== Pseudomonas aeruginosa ATP-dependent RNA helicase RhlE (rhlE) ==

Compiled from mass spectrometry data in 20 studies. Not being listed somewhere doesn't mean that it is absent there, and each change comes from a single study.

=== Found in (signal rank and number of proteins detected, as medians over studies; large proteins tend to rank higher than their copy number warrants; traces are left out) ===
intracellular in epithelial cells (Pseudomonas aeruginosa with Homo sapiens): #230 of 4200 (1 study)
cultured cells (Pseudomonas aeruginosa with Pseudomonas phage phiKZ): #200 of 3000 (2 studies, 160 to 240)
cultured cells: #370 of 2800 (14 studies, middle half 200 to 720)
cultured cells (Pseudomonas aeruginosa with Pseudomonas phage WCHPA-P1): #1000 of 3400 (1 study)

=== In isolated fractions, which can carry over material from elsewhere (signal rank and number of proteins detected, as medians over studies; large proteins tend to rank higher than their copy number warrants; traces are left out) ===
cultured cells, extracellular vesicles: #150 of 1500 (2 studies, 120 to 180)
cultured cells, cell surface: #160 of 930 (1 study)
cultured cells, soluble fraction: #520 of 2200 (1 study)

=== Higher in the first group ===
Pseudomonas aeruginosa cultured in LB medium to early stationary phase | oxaborole-resistant mutant 10 vs wild type | 1.5-fold (n=4)
Pseudomonas aeruginosa cultured in LB medium to early stationary phase | oxaborole-resistant mutant 11 vs wild type | 1.6-fold (n=4)
Pseudomonas aeruginosa UCBPP-PA14 cells in MOPS minimal medium | nutrient-replete growth vs 48 h nitrogen starvation | 2.4-fold (n=4)